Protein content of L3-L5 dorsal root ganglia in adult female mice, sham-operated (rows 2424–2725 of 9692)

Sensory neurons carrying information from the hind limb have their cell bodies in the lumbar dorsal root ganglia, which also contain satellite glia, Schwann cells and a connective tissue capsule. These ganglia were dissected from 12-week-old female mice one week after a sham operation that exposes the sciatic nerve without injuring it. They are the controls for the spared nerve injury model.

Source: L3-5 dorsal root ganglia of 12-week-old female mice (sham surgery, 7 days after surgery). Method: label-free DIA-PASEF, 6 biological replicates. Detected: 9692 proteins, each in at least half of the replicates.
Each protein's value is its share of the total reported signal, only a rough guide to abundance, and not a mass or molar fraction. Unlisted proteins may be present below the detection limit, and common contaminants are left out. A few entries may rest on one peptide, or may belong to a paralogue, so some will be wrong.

| gene | amount (ppm) | seen in |
| --- | --- | --- |
| Pmm2 | 76 | 6/6 |
| Cyp51a1 | 76 | 6/6 |
| Mthfd1l | 76 | 6/6 |
| Arhgef1 | 76 | 6/6 |
| Tbc1d17 | 76 | 6/6 |
| Mtmr9 | 76 | 6/6 |
| Atxn2l | 76 | 6/6 |
| Vbp1 | 76 | 6/6 |
| Rabl3 | 76 | 6/6 |
| Czib | 76 | 6/6 |
| Wdfy1 | 76 | 6/6 |
| Abcb6 | 76 | 6/6 |
| Sec63 | 76 | 6/6 |
| Fkbp5 | 76 | 6/6 |
| Mrpl51 | 76 | 6/6 |
| Cast | 76 | 6/6 |
| Fmod | 76 | 6/6 |
| Nfs1 | 76 | 6/6 |
| Pdlim5 | 75 | 6/6 |
| Ppp6c | 75 | 6/6 |
| Ptgr2 | 75 | 6/6 |
| Bag6 | 75 | 6/6 |
| P4ha1 | 75 | 6/6 |
| Rdh11 | 75 | 6/6 |
| Ublcp1 | 75 | 6/6 |
| Tor1aip1 | 75 | 6/6 |
| Msi2 | 75 | 6/6 |
| Cog7 | 75 | 6/6 |
| Celf2 | 75 | 6/6 |
| Gba2 | 75 | 6/6 |
| Vps41 | 75 | 6/6 |
| Rcc1 | 75 | 6/6 |
| Sf3a2 | 75 | 6/6 |
| Abraxas2 | 75 | 6/6 |
| Frmd8 | 75 | 6/6 |
| Abca9 | 75 | 6/6 |
| Mpst | 75 | 6/6 |
| Srp9 | 75 | 6/6 |
| Chmp5 | 75 | 6/6 |
| Tfrc | 75 | 6/6 |
| Brap | 75 | 6/6 |
| Atg3 | 75 | 6/6 |
| Msrb2 | 75 | 6/6 |
| Impdh2 | 74 | 6/6 |
| Tpsb2 | 74 | 6/6 |
| Prkacb | 74 | 6/6 |
| Exoc4 | 74 | 6/6 |
| Crym | 74 | 6/6 |
| Dmxl2 | 74 | 6/6 |
| Hrg | 74 | 6/6 |
| Ppm1g | 74 | 6/6 |
| Arhgap26 | 74 | 6/6 |
| Stx2 | 74 | 6/6 |
| Mrps36 | 74 | 6/6 |
| Kcna1 | 74 | 6/6 |
| Pigs | 74 | 6/6 |
| Scpep1 | 74 | 6/6 |
| Syvn1 | 74 | 6/6 |
| Eif1ax | 74 | 6/6 |
| Wipi2 | 74 | 6/6 |
| Sdf4 | 74 | 6/6 |
| Lyz2 | 74 | 6/6 |
| Tra2a/Tra2b | 74 | 6/6 |
| Slc12a9 | 74 | 6/6 |
| Tcp11l1 | 74 | 6/6 |
| Dek | 74 | 6/6 |
| Calb2 | 74 | 6/6 |
| Mia3 | 74 | 6/6 |
| Adsl | 74 | 6/6 |
| Sephs1 | 74 | 6/6 |
| Erlec1 | 74 | 6/6 |
| Txn2 | 74 | 6/6 |
| Mvk | 73 | 6/6 |
| Gnal | 73 | 6/6 |
| B3gat3 | 73 | 6/6 |
| Fundc1 | 73 | 6/6 |
| Cfb | 73 | 6/6 |
| Txndc12 | 73 | 6/6 |
| Lbr | 73 | 6/6 |
| Nub1 | 73 | 6/6 |
| Abca8a | 73 | 6/6 |
| Git1 | 73 | 6/6 |
| Bckdha | 73 | 6/6 |
| Trnt1 | 73 | 6/6 |
| Sf3a3 | 73 | 6/6 |
| Zyx | 73 | 6/6 |
| Ufl1 | 73 | 6/6 |
| Gle1 | 73 | 6/6 |
| Comtd1 | 73 | 6/6 |
| Hmgcl | 73 | 6/6 |
| Dguok | 73 | 6/6 |
| Vps33b | 73 | 6/6 |
| Arfgap2 | 73 | 6/6 |
| Fsd1l | 73 | 6/6 |
| Gsk3a/Gsk3b | 73 | 6/6 |
| Sart3 | 73 | 6/6 |
| Pip4k2b | 73 | 6/6 |
| Hsd17b8 | 73 | 6/6 |
| Ak2 | 73 | 6/6 |
| Gss | 73 | 6/6 |
| Efemp1 | 73 | 6/6 |
| Myg1 | 72 | 6/6 |
| Zeb2 | 72 | 6/6 |
| Znf787 | 72 | 6/6 |
| Snta1 | 72 | 6/6 |
| Ogt | 72 | 6/6 |
| Pitrm1 | 72 | 6/6 |
| Cnpy4 | 72 | 6/6 |
| Ntm | 72 | 6/6 |
| Adss2 | 72 | 6/6 |
| Fmnl1 | 72 | 6/6 |
| Ptpn11 | 72 | 6/6 |
| Cdv3 | 72 | 6/6 |
| Gnpda1/Gnpda2 | 72 | 6/6 |
| Sbf1 | 72 | 6/6 |
| Chp1 | 72 | 6/6 |
| Pip4k2c | 72 | 6/6 |
| Arfgef3 | 72 | 6/6 |
| Rpa1 | 72 | 6/6 |
| Yme1l1 | 72 | 6/6 |
| Uap1l1 | 71 | 6/6 |
| Asns | 71 | 6/6 |
| Top2a/Top2b | 71 | 6/6 |
| Rab2b | 71 | 6/6 |
| Gm2a | 71 | 6/6 |
| Cdk5rap3 | 71 | 6/6 |
| Echdc2 | 71 | 6/6 |
| Dcaf7 | 71 | 6/6 |
| Dnajc10 | 71 | 6/6 |
| Ctnna2 | 71 | 6/6 |
| Ralb | 71 | 6/6 |
| Bphl | 71 | 6/6 |
| Cryz | 71 | 6/6 |
| Dut | 71 | 6/6 |
| Ctnnal1 | 71 | 6/6 |
| Pmpca | 71 | 6/6 |
| Mrpl40 | 71 | 6/6 |
| Ap3m1 | 71 | 6/6 |
| Pir | 71 | 6/6 |
| Serpinf2 | 71 | 6/6 |
| Ppp2r5c | 71 | 6/6 |
| Rhob | 71 | 6/6 |
| Nt5dc3 | 71 | 6/6 |
| Bcap29 | 71 | 6/6 |
| Slc25a10 | 71 | 6/6 |
| Naaa | 71 | 6/6 |
| Mccc2 | 71 | 6/6 |
| Chmp1a | 71 | 6/6 |
| Washc5 | 71 | 6/6 |
| Stxbp3 | 70 | 6/6 |
| Acsl3 | 70 | 6/6 |
| Colgalt1 | 70 | 6/6 |
| Them4 | 70 | 6/6 |
| Phkg2 | 70 | 6/6 |
| Arpc5l | 70 | 6/6 |
| Faf1 | 70 | 6/6 |
| Lpp | 70 | 6/6 |
| Cdc34/Ube2r2 | 70 | 6/6 |
| Pdcd11 | 70 | 6/6 |
| Grhpr | 70 | 6/6 |
| Snrpb2 | 70 | 6/6 |
| Ggt7 | 70 | 6/6 |
| Pnpla8 | 70 | 6/6 |
| Spag9 | 70 | 6/6 |
| Ranbp3 | 70 | 6/6 |
| Gopc | 70 | 6/6 |
| Pi4ka | 70 | 6/6 |
| Lypla1 | 70 | 6/6 |
| Pde1c | 70 | 6/6 |
| Ptges2 | 70 | 6/6 |
| Selenom | 70 | 6/6 |
| Mien1 | 70 | 6/6 |
| Bcl2l13 | 70 | 6/6 |
| Rhbdd1 | 70 | 6/6 |
| Map7d1 | 70 | 6/6 |
| Nsun2 | 70 | 6/6 |
| Ptdss1 | 69 | 6/6 |
| Dpm1 | 69 | 6/6 |
| Rab22a | 69 | 6/6 |
| Ethe1 | 69 | 6/6 |
| Rbbp7 | 69 | 6/6 |
| Nfu1 | 69 | 6/6 |
| Ppp1r12a | 69 | 6/6 |
| Aarsd1 | 69 | 6/6 |
| Ykt6 | 69 | 6/6 |
| Znf830 | 69 | 6/6 |
| Arsb | 69 | 6/6 |
| Vps18 | 69 | 6/6 |
| Ptgr3 | 69 | 6/6 |
| Tut7 | 69 | 6/6 |
| Arfip1 | 69 | 6/6 |
| Serpina6 | 69 | 6/6 |
| Tes | 69 | 6/6 |
| Nek1 | 69 | 6/6 |
| Fbxo7 | 69 | 6/6 |
| Dnajb1 | 69 | 6/6 |
| Ddrgk1 | 69 | 6/6 |
| Abracl | 69 | 6/6 |
| Ube2k | 69 | 6/6 |
| Htra2 | 69 | 6/6 |
| Npdc1 | 69 | 6/6 |
| Apoa2 | 69 | 6/6 |
| Itsn2 | 69 | 6/6 |
| Ifit1 | 69 | 6/6 |
| Uchl3 | 69 | 6/6 |
| Uba3 | 69 | 6/6 |
| Abhd14b | 68 | 6/6 |
| Cpsf4 | 68 | 6/6 |
| Acad8 | 68 | 6/6 |
| Plin4 | 68 | 6/6 |
| Dkc1 | 68 | 6/6 |
| Bicd1/Bicd2 | 68 | 6/6 |
| Larp4 | 68 | 6/6 |
| Iscu | 68 | 6/6 |
| Pirt | 68 | 6/6 |
| Dysf | 68 | 6/6 |
| Gda | 68 | 6/6 |
| Tmsb4x | 68 | 6/6 |
| Mfap5 | 68 | 6/6 |
| Serinc5 | 68 | 6/6 |
| Nqo1 | 68 | 6/6 |
| Nit2 | 68 | 6/6 |
| Slc37a1 | 68 | 6/6 |
| Gba1 | 68 | 6/6 |
| Hpcal4/Vsnl1 | 68 | 6/6 |
| Smarca5 | 68 | 6/6 |
| Arih1 | 68 | 6/6 |
| Jup | 68 | 6/6 |
| Gimap4 | 68 | 6/6 |
| Fam216a | 68 | 6/6 |
| Hid1 | 68 | 6/6 |
| Kpna4 | 68 | 6/6 |
| Pitpnm2 | 68 | 6/6 |
| Egln1 | 68 | 6/6 |
| Slc39a7 | 68 | 6/6 |
| Gpm6a | 68 | 6/6 |
| Calca | 68 | 6/6 |
| Clcn6 | 68 | 6/6 |
| F2 | 68 | 6/6 |
| Exoc2 | 68 | 6/6 |
| Phyhip | 68 | 6/6 |
| Abr | 68 | 6/6 |
| Psme4 | 68 | 6/6 |
| Sgtb | 68 | 6/6 |
| Plp2 | 68 | 6/6 |
| Pla2g7 | 68 | 6/6 |
| Ergic3 | 68 | 6/6 |
| Lss | 67 | 6/6 |
| Map3k4 | 67 | 6/6 |
| Prrc1 | 67 | 6/6 |
| Sec23b | 67 | 6/6 |
| Neu1 | 67 | 6/6 |
| Ankrd46 | 67 | 6/6 |
| Snx9 | 67 | 6/6 |
| Cux1 | 67 | 6/6 |
| Ndufa1 | 67 | 6/6 |
| Serinc1 | 67 | 6/6 |
| Mdc1 | 67 | 6/6 |
| Rab32 | 67 | 6/6 |
| Nrdc | 67 | 6/6 |
| Oga | 67 | 6/6 |
| Tspan8 | 67 | 6/6 |
| Iglon5 | 67 | 6/6 |
| Syn1 | 67 | 6/6 |
| Tmtc3 | 67 | 6/6 |
| Chd4/Chd5 | 67 | 6/6 |
| Ephx2 | 67 | 6/6 |
| Aldh5a1 | 67 | 6/6 |
| Mrpl16 | 67 | 6/6 |
| Cops7a | 67 | 6/6 |
| Kank2 | 67 | 6/6 |
| Cers2 | 67 | 6/6 |
| Apba1/Apba2 | 67 | 6/6 |
| Cfh | 67 | 6/6 |
| Osbpl9 | 67 | 6/6 |
| Agk | 67 | 6/6 |
| Ppil1 | 67 | 6/6 |
| Pcp4l1 | 67 | 6/6 |
| Aktip | 66 | 6/6 |
| Tnnt1/Tnnt3 | 66 | 4/6 |
| Flii | 66 | 6/6 |
| Luc7l3 | 66 | 6/6 |
| Pnpla6 | 66 | 6/6 |
| Vta1 | 66 | 6/6 |
| Vps16 | 66 | 6/6 |
| Phldb1 | 66 | 6/6 |
| Eif5b | 66 | 6/6 |
| Gmpr2 | 66 | 6/6 |
| Sqor | 66 | 6/6 |
| Rfk | 66 | 6/6 |
| Far1 | 66 | 6/6 |
| Arsa | 66 | 6/6 |
| Prmt5 | 66 | 6/6 |
| Rb1cc1 | 66 | 6/6 |
| Clpp | 66 | 6/6 |
| Ide | 66 | 6/6 |
| Iap | 66 | 6/6 |
| Tor1aip2 | 66 | 6/6 |
| Armc1 | 66 | 6/6 |
| Ubtf | 66 | 6/6 |
| Gskip | 66 | 6/6 |
| Rasa3 | 66 | 6/6 |